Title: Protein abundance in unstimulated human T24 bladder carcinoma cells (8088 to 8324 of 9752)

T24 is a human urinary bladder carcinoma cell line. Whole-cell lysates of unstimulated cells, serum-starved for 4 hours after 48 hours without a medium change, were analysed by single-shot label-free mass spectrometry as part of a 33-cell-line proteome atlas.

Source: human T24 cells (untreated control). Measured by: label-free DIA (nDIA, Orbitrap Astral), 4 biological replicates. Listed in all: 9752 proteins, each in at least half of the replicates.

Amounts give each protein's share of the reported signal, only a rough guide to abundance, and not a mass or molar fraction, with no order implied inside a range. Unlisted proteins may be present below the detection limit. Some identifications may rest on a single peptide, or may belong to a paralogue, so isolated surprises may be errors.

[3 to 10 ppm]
ADAMTS1
ADAMTSL4
ADCK5
ADCY9
ADGRB1
AFAP1L1
AFG1L
AMH
ANKIB1
ARHGAP19
ARHGAP6
ASAP3
ASTE1
BBS9
C1orf159
C6orf132
C6orf89
CACNB3
CARD9
CASP8AP2
CBFA2T3
CCDC106
CCDC77
CDK14
CDK2AP1
CDKN2A
CENPP
CEP20
CEP57
CEP89
CERS4
CERS6
CLK1
CLOCK
DDR1
DENND2C
DEPTOR
DTNA
DTNB
DTWD2
DUSP14
DYNLT3
EPC1
EPHB1
FAM171A2
FANCL
FASTKD3
FBXL3
FBXO5
FGD6
FHIP1A
FOXL2
FOXRED2
FUT11
FUT4
FZD4
GABPB2
GLI3
GLMP
GNB5
GPR137
GPRASP2
GTF3C6
HASPIN
HEG1
HEXD
HLA-F
HSPBAP1
ID3
IDNK
IFT80
IQCB1
IRAK3
IVL
JAG1
JTB
KANSL2
KAT2B
KAT6B
KIF4B
KIF5A
KITLG
KLHL25
KLHL26
KLHL7
LIAS
LIPE
MANEAL
MAP1A
MAP3K11
MAPK11
MEX3C
MIER2
MISP3
MKRN1
MLX
MOB3B
MTBP
NAT9
NCOA1
NDEL1
NDST1
NEK3
NEU3
NEURL4
NIN
NMRK1
NOCT
NSUN3
NTNG1
NUDT6
NUFIP1
NXT2
OAS1
ORAI1
OSBPL7
OSCP1
OTUB2
PABIR2
PAIP2
PALM
PCDHB14
PCDHGA11
PDE4A
PDSS1
PECR
PGK2
PHC1
PHF12
PHLPP2
PIDD1
PITPNC1
PLEKHA3
PLEKHH3
PLEKHM1
PLXND1
PNMA1
POMT2
PPP2R3C
PRDM15
PRELID1
PROSER1
PSD3
PWWP3A
RAPGEF5
RASSF2
RASSF3
RBM47
RCBTB1
RGS11
RGS3
RNF13
RNF138
RNLS
RTEL1
RXYLT1
SECTM1
SEMA7A
SERGEF
SESN3
SGK3
SHISA4
SINHCAF
SLC19A1
SLC23A2
SLC25A33
SLC29A3
SLC35B1
SLC41A3
SLC6A8
SLCO3A1
SLX4
SNAP25
SNAPC3
SNAPC4
SOX4
SPATA2
SPINT2
SREBF2
SRSF8
SS18L2
ST3GAL4
STARD4
STARD5
STC2
STN1
SYTL2
TAB3
TBC1D31
TCAF2
TDG
TEC
TEF
TGFBR2
TICRR
TIGD2
TMEM104
TMEM120B
TMEM131L
TMEM168
TMEM185B
TMEM231
TNFAIP1
TP73
TRAIP
TRIM23
TRIM36
TRIM62
TRIML2
TRPV1
TSKU
TSR2
TVP23B
UBASH3A
USP37
VEPH1
VGLL4
WDR25
WDR5B
WDR83OS
WDSUB1
WHAMM
YIPF2
YJU2B
YY1AP1
ZBTB45
ZDHHC18
ZDHHC21
ZFP41
ZKSCAN1
ZNF485
ZNF646
ZNF770
ZNF827
ZNF865
ZSCAN26
ZSWIM1